## TG 52:4

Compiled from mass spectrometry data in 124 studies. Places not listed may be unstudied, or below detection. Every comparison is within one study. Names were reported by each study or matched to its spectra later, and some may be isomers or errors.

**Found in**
blood plasma (Homo sapiens) [19 studies]
liver (Mus musculus) [11 studies]
blood plasma (Mus musculus) [8 studies]
blood serum (Homo sapiens) [7 studies]
feces (Homo sapiens) [4 studies]
blood plasma (Rattus norvegicus) [4 studies]
subcutaneous adipose tissue (Homo sapiens) [3 studies]
sciatic nerve (Mus musculus) [3 studies]
breast cancer cell lines (Homo sapiens) [2 studies]
kidney cancer cell lines (Homo sapiens) [2 studies]
liver cancer cell lines (Homo sapiens) [2 studies]
prostate cancer cell lines (Homo sapiens) [2 studies]
stomach cancer cell lines (Homo sapiens) [2 studies]
thyroid cancer cells (Homo sapiens) [2 studies]
urinary tract cancer cells (Homo sapiens) [2 studies]
visceral adipose tissue (Homo sapiens) [2 studies]
urine (Homo sapiens) [2 studies]
Huh-7 Lok cells (Homo sapiens) [2 studies]
liver (Homo sapiens) [2 studies]
heart (Mus musculus) [2 studies]
cecal contents (Mus musculus) [2 studies]
peritoneal macrophages (Mus musculus) [2 studies]
bone marrow-derived macrophages (Mus musculus) [2 studies]
kidney (Mus musculus) [2 studies]
retina (Mus musculus) [2 studies]
skeletal muscle (Mus musculus) [2 studies]
cerebral cortex (Mus musculus) [2 studies]
lung airways (Mus musculus) [2 studies]
blood serum (Mus musculus) [2 studies]
feces (microbial community with Homo sapiens) [2 studies]
eggs (Aedes albopictus) [1 study]
bulb (Allium sativum) [1 study]
seed (Arabidopsis thaliana) [1 study]
blood plasma (Bos taurus) [1 study]
follicular fluid (Bos taurus) [1 study]
duodenum (Canis lupus familiaris) [1 study]
ileum (Canis lupus familiaris) [1 study]
blood plasma (Canis lupus familiaris) [1 study]
head (Drosophila melanogaster) [1 study]
autonomic ganglia cancer cell lines (Homo sapiens) [1 study]
biliary tract cancer cell lines (Homo sapiens) [1 study]
bone cancer cell lines (Homo sapiens) [1 study]
central nervous system cancer cell lines (Homo sapiens) [1 study]
endometrium cancer cell lines (Homo sapiens) [1 study]
haematopoietic and lymphoid cancer cell lines (Homo sapiens) [1 study]
large intestine cancer cell lines (Homo sapiens) [1 study]
lung cancer cell lines (Homo sapiens) [1 study]
esophagus cancer cell lines (Homo sapiens) [1 study]
ovary cancer cell lines (Homo sapiens) [1 study]
pancreas cancer cell lines (Homo sapiens) [1 study]
pleura cancer cell lines (Homo sapiens) [1 study]
salivary gland cancer cell lines (Homo sapiens) [1 study]
skin cancer cell lines (Homo sapiens) [1 study]
soft tissue cancer cell lines (Homo sapiens) [1 study]
upper aerodigestive tract cancer cell lines (Homo sapiens) [1 study]
MDA-MB-468 cells (Homo sapiens) [1 study]
adipocytes (Homo sapiens) [1 study]
bronchoalveolar lavage fluid (Homo sapiens) [1 study]
dried blood spots (Homo sapiens) [1 study]
Huh7 cells (Homo sapiens) [1 study]
GSC 8-11 cells (Homo sapiens) [1 study]
pancreatic cyst fluid (Homo sapiens) [1 study]
skeletal muscle (Homo sapiens) [1 study]
muscle (Homo sapiens) [1 study]
cerebrospinal fluid (Homo sapiens) [1 study]
AML cell lines (Homo sapiens) [1 study]
B-cell ALL cell lines (Homo sapiens) [1 study]
B-cell lymphoma cell lines (Homo sapiens) [1 study]
CML cell lines (Homo sapiens) [1 study]
Ewing sarcoma cell lines (Homo sapiens) [1 study]
T-cell ALL cell lines (Homo sapiens) [1 study]
T-cell lymphoma cell lines (Homo sapiens) [1 study]
bile duct cancer cell lines (Homo sapiens) [1 study]
chondrosarcoma cell lines (Homo sapiens) [1 study]
colorectal cancer cell lines (Homo sapiens) [1 study]
endometrial cancer cell lines (Homo sapiens) [1 study]
esophageal cancer cell lines (Homo sapiens) [1 study]
giant cell tumor cells (Homo sapiens) [1 study]
glioma cells (Homo sapiens) [1 study]
other leukemia cell lines (Homo sapiens) [1 study]
NSCLC cell lines (Homo sapiens) [1 study]
small cell lung cancer cells (Homo sapiens) [1 study]
Burkitt lymphoma cell lines (Homo sapiens) [1 study]
diffuse large B-cell lymphoma cell lines (Homo sapiens) [1 study]
Hodgkin lymphoma cell lines (Homo sapiens) [1 study]
medulloblastoma cell lines (Homo sapiens) [1 study]
melanoma cell lines (Homo sapiens) [1 study]
mesothelioma cell lines (Homo sapiens) [1 study]
multiple myeloma cells (Homo sapiens) [1 study]
neuroblastoma cell lines (Homo sapiens) [1 study]
osteosarcoma cell lines (Homo sapiens) [1 study]
ovarian cancer cell lines (Homo sapiens) [1 study]
pancreatic cancer cell lines (Homo sapiens) [1 study]
soft tissue sarcoma cells (Homo sapiens) [1 study]
upper aerodigestive cancer cells (Homo sapiens) [1 study]
K562 cells (Homo sapiens) [1 study]
tongue (Homo sapiens) [1 study]
BT-549 cells (Homo sapiens) [1 study]
CD4+ T cells (Homo sapiens) [1 study]
breast milk (Homo sapiens) [1 study]
prostate (Homo sapiens) [1 study]
22Rv1 cells (Homo sapiens) [1 study]
BE(2) cells (Homo sapiens) [1 study]
CHLA-122 cells (Homo sapiens) [1 study]
CHLA-15 cells (Homo sapiens) [1 study]
hepatocytes (Homo sapiens) [1 study]
HCT116 cells (Homo sapiens) [1 study]
brain organoids (Homo sapiens) [1 study]
intestinal lumen (Homo sapiens) [1 study]
stool (Homo sapiens) [1 study]
HEK293T cells (Homo sapiens) [1 study]
thyroid (Homo sapiens) [1 study]
aortic valve (Homo sapiens) [1 study]
frontal cortex (Homo sapiens) [1 study]
Hep3B cells (Homo sapiens) [1 study]
A549 cells (Homo sapiens) [1 study]
juvenile whole animal (Metacarcinus magister) [1 study]
proximal small intestine (Mus musculus) [1 study]
distal small intestine (Mus musculus) [1 study]
dorsal root ganglion (Mus musculus) [1 study]
macrophages (Mus musculus) [1 study]
epididymal adipose tissue (Mus musculus) [1 study]
cecum (Mus musculus) [1 study]
cecum (Mus musculus with Bacteroides thetaiotaomicron) [1 study]
blood serum (Mus musculus with Toxoplasma gondii) [1 study]
inguinal adipose tissue (Mus musculus) [1 study]
perigonadal adipose tissue (Mus musculus) [1 study]
heart ventricle (Mus musculus) [1 study]
MC38 tumor (Mus musculus) [1 study]
visceral adipose tissue (Mus musculus) [1 study]
feces (Mus musculus) [1 study]
CD4+ T cells (Mus musculus) [1 study]
portal vein plasma (Mus musculus) [1 study]
supraspinatus muscle (Rattus norvegicus) [1 study]
distal colon (Rattus norvegicus) [1 study]
colon (Rattus norvegicus) [1 study]
intestinal neoplasm (Rattus norvegicus) [1 study]
liver (Rattus norvegicus) [1 study]
blood serum (Rattus norvegicus) [1 study]
hippocampus (Rattus norvegicus) [1 study]
gastrocnemius muscle (Rattus norvegicus) [1 study]
heart (Rattus norvegicus) [1 study]
kidney (Rattus norvegicus) [1 study]
lung (Rattus norvegicus) [1 study]
fruit (Solanum lycopersicum) [1 study]

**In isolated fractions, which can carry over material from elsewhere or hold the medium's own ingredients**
corpus luteum, lipid droplets (Bos taurus) [1 study]
culture medium (Homo sapiens) [1 study]
blood plasma, HDL (Homo sapiens) [1 study]
skeletal muscle, mitochondria (Homo sapiens) [1 study]
frontal cortex, extracellular vesicles (Homo sapiens) [1 study]
kidney cortex, mitochondria (Rattus norvegicus) [1 study]
cultured cells, culture medium (Veillonella parvula) [1 study]

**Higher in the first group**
tricuspid aortic valve tissue from female patients with fibro-calcific aortic valve disease; calcific vs mildly diseased section: 1.6x (n=6)
blood plasma of mice; db/db diabetic vs db/m control: 2.7x (n=5)
blood plasma of Ldlr-/- mice fed a high-fat diet enriched in trans unsaturated fatty acids vs blood plasma of Ldlr-/- mice fed a high-fat diet enriched in cis unsaturated fatty acids; trans vs cis unsaturated high-fat diet: 1.7x (n=10)
blood plasma of adult male FVB/NJ mice; streptozotocin-induced diabetes (16 weeks) vs non-diabetic vehicle: 2.3x (n=6)
human iPSC-derived brain organoids; PTEN, TP53, CDKN2A and CDKN2B knockout vs wild type, both 1 month old: 1.9x (n=5)
human iPSC-derived brain organoids; PTEN and TP53 knockout vs wild type, both 4 months old: 4.4x (n=5)
human iPSC-derived brain organoids; PTEN, TP53, CDKN2A and CDKN2B knockout vs wild type, both 4 months old: 3.9x (n=5)
human BT-549 breast cancer cells; eleostearic acid (25 µM, 8 h) vs vehicle, both with non-targeting siRNA: 5.1x (n=3)
human BT-549 breast cancer cells; eleostearic acid (25 µM, 8 h) vs vehicle, both with ACSL1 siRNA: 4.9x (n=3)
dorsal root ganglia of male C57BL/6 mice; high-fat diet vs control diet, at 16 weeks: 3.2x (n=10)
dorsal root ganglia of male C57BL/6 mice; high-fat diet vs control diet, at 24 weeks: 2.9x (n=10)
dried blood spots from older men; diabetes vs non-diabetic controls: 1.8x (n=5)
stool of healthy adult volunteers; vegan diet vs omnivore diet: 1.7x (n=8)
human HCT 116 colon carcinoma cells; outer layer of 3D spheroid vs 2D monolayer: 6.6x (n=4)
left ventricle heart tissue of mice; infarct region 3 h after ischemia/reperfusion vs sham control: 6.6x (n=6)
left ventricle heart tissue of mice; border region 3 h after ischemia/reperfusion vs sham control: 4.3x (n=6)
human Hep3B cells expressing wild-type PNPLA3; oleic acid (24 h) vs basal medium, in wild-type PNPLA3 cells: 3.7x (n=12)
human Hep3B cells expressing PNPLA3(I148M); oleic acid (24 h) vs basal medium, in PNPLA3(I148M) cells: 3.3x (n=12)
liver of female humanized PPARa mice; PFOA vs vehicle: 2.2x (n=6)
liver of male humanized PPARa mice; PFOA vs vehicle: 4.3x (n=5)
liver of adult male C57BL/6J mice; high fat diet vs low fat diet, both with vehicle: 1.9x (n=12)
liver of adult male C57BL/6 mice; maternal high-fat diet vs maternal control diet, offspring on control diet: 4.1x (n=5)
liver of adult male C57BL/6 mice; high-fat diet for mother and offspring vs control diet for both: 5.9x (n=4)
visceral white adipose tissue pools from humans; obese vs lean, visceral depot: 1.5x (n=3)

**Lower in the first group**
plasma of C57BL/6J mice from Jackson Laboratory; high-fat diet with placebo vs chow diet: 1.6x (n=3)
blood plasma from adult patients undergoing surgery; cirrhosis vs normal liver histology: 2x (n=20)
plasma of male Sprague-Dawley rats; isoproterenol-induced myocardial ischemia vs control: 1.7x (n=6)
blood plasma of adult male F344 rats; 8 weeks of endurance treadmill training vs 8 weeks sedentary control: 1.5x (n=5)
blood plasma of 26-week-old female mice; alkylglycerol diet vs standard chow, in dilated cardiomyopathy: 1.6x (n=7)
blood plasma of 26-week-old female mice; alkylglycerol diet vs standard chow, in non-transgenic mice: 2.2x (n=11)
blood plasma of 26-week-old male mice; alkylglycerol diet vs standard chow, in dilated cardiomyopathy: 1.7x (n=8)
colon of rats; fish oil vs control: 2.2x (n=3)
colon of rats; fish oil vs no fish oil, both with AOM: 2.2x (n=3)
dorsal root ganglia of male C57BL/6 mice; diet reversal to 10% fat vs continued high-fat diet, at 24 weeks: 2.5x (n=10)
dorsal root ganglia of male C57BL/6 mice; diet reversal to 10% fat vs continued high-fat diet, both with streptozotocin, at 24 weeks: 2x (n=10)
stool of healthy adult volunteers; exclusive enteral nutrition diet vs omnivore diet: 2.5x (n=10)
heart of adult male F344 rats; 8 weeks of endurance training vs sedentary control: 1.7x (n=5)
ventricles of 26-week-old female mice; alkylglycerol diet vs standard chow, in dilated cardiomyopathy: 2.3x (n=7)
ventricles of 26-week-old female mice; alkylglycerol diet vs standard chow, in non-transgenic mice: 2.2x (n=11)
ventricles of 26-week-old male mice; alkylglycerol diet vs standard chow, in dilated cardiomyopathy: 2.7x (n=8)
ventricles of 26-week-old male mice; alkylglycerol diet vs standard chow, in non-transgenic mice: 2.1x (n=7)
liver of adult male C57BL/6 mice; macrophage Hif1a knockout vs wild type, maternal high-fat diet and control diet for offspring: 4.1x (n=5)
left supraspinatus muscle of rats; 60 days after rotator cuff tear vs before tear: 1.9x (n=5)
visceral adipose tissue of C57BL/6 mice bearing MC38 tumors; high fat diet vs control diet: 2.1x (n=5)

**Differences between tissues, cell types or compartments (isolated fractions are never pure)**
Mus musculus; bone marrow-derived macrophages vs resident peritoneal macrophages: 5.4x lower (n=6)
Mus musculus; bone marrow-derived macrophages vs resident peritoneal macrophages: 9.8x lower (n=6)
Mus musculus; liver vs kidney, both saline-treated: 2.5x higher (n=5)
Homo sapiens; liver vs pancreas cancer cell lines: 1.7x higher (n=25)